Amuc_1435 UDP-glucose 6-dehydrogenase in Akkermansia muciniphila

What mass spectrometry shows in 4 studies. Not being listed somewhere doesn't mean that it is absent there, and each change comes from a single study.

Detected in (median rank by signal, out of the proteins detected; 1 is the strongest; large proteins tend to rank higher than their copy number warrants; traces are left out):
cultured cells  rank 450 of 1100 (2 studies, 380 to 520)

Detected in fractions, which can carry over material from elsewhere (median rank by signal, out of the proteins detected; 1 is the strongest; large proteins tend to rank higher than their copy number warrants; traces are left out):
cultured cells, extracellular vesicles  rank 220 of 1200 (1 study)

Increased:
added Akkermansia muciniphila vs Bacteroides caecimuris alone, in Hsp60-deleted mice, in feces of gnotobiotic mice colonized with Bacteroides caecimuris: quantified only in Hsp60 deletion, +Akkermansia (n=6)

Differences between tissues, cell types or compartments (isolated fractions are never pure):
extracellular vesicles vs EV-free supernatant, in secreted fractions of Akkermansia muciniphila culture medium: 3.8x higher (n=3)